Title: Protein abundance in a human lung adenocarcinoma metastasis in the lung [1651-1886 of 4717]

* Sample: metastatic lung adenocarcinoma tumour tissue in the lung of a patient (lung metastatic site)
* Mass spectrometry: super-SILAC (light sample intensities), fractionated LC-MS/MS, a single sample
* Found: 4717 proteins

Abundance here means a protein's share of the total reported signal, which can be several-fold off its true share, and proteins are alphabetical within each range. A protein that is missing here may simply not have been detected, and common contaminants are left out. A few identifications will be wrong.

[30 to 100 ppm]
* A1BG
* AAAS
* ABI1
* ACOT7
* AGA
* AKR1C2
* AKT1
* APCS
* ARFGEF1
* ARL1
* ARPIN
* ASPSCR1
* ASS1
* ATP2B1
* AUH
* BCAM
* BCCIP
* C1S
* CBX5
* CCAR1
* CCN1
* CD109
* CD2AP
* CDC42BPB
* CEACAM6
* CHMP2B
* CHMP5
* CHORDC1
* CLCA2
* CLPX
* CNBP
* COL3A1
* COX6B1
* CPD
* CPOX
* CRK
* CROCC
* CSNK2B
* CTBP2
* CUL3
* CUL4B
* DARS2
* DCTN4
* DDX27
* DENR
* DKC1
* DLG1
* DRG1
* EBP
* EEF1E1
* EIF1AX
* EIF2AK2
* EIF3D
* ERGIC1
* ESRP1
* FBLN2
* FEN1
* FERMT2
* FNBP1L
* FTL
* GCA
* GCLM
* GET4
* GLS
* GNL1
* GNL2
* GOPC
* GORASP2
* GPHN
* GTF2H4
* GTPBP4
* HAT1
* HIBCH
* HM13
* HSBP1
* HSDL2
* HSPA4L
* IAH1
* IDH3B
* IGF2
* IQGAP2
* ITGA3
* ITPA
* ITPR3
* KDM1A
* KPNA2
* LAMA4
* LCN2
* LIMCH1
* LRATD2
* LRRC40
* LSM2
* LSS
* LYPD3
* LYPLA2
* M6PR
* MESD
* MGP
* MIA3
* MRPL46
* MRPS22
* MRPS31
* MSH6
* MTAP
* MVD
* NAA10
* NCLN
* NDRG3
* NDUFA10
* NDUFA2
* NDUFA9
* NDUFB9
* NDUFS2
* NDUFS3
* NDUFV1
* NDUFV2
* NENF
* NMT1
* NNT
* NRP1
* NUDCD2
* NUDT9
* NUP54
* NUP88
* OCIAD1
* OSTF1
* OXR1
* PABPN1
* PADI3
* PAFAH1B2
* PAPSS1
* PARVA
* PAXX
* PCCB
* PFAS
* PHF5A
* PHLDB1
* PIP4K2C
* PITRM1
* PLG
* PLIN2
* PLOD2
* PNPO
* POGLUT3
* POLD1
* PPID
* PPIL1
* PPP3R1
* PRRC2C
* PSMB8
* PTPN6
* PTRHD1
* PYM1
* RAB21
* RAB35
* RAB8A
* RAI14
* RBM12
* RCN2
* RDH10
* RPE/RPEL1
* RPL38
* RRAS
* S100A2
* SAMD12
* SCAMP3
* SCCPDH
* SCYL1
* SDF2L1
* SEC24D
* SEPHS1
* SEPTIN10
* SERPINB5
* SLC16A3
* SLC25A10
* SMC2
* SMC4
* SMCHD1
* SNW1
* SON
* SRM
* SRP19
* SRPRA
* SYAP1
* SYNJ2BP
* TBC1D15
* TBL2
* THBS2
* TIAL1
* TICAM2/TMED7
* TOLLIP
* TPD52L1
* TRIO
* TRMT10C
* TSTD1
* TUBB8
* TXNRD2
* UBE2D3
* UBL4A
* UBTF
* UQCR10
* VPS13C
* VPS4B
* WASHC2C
* WBP11
* XPOT
* XP_005262709
* XP_005272873
* XP_005277388
* XP_006720350
* XP_006723400
* XRN2
* YES1
* YKT6

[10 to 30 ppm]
* CBX1
* CTSL
* DNAJC7
* EPS15L1
* FAM162A
* HBS1L
* HMGCL
* IDE
* IGFBP7
* LRG1
* MAP1B
* MRPL12
* NT5DC1
* NUP50
* RNF114
* SEC11A
* SLK
* STAMBP
* STRN3
* TSPAN13
* VAMP7
* YTHDF3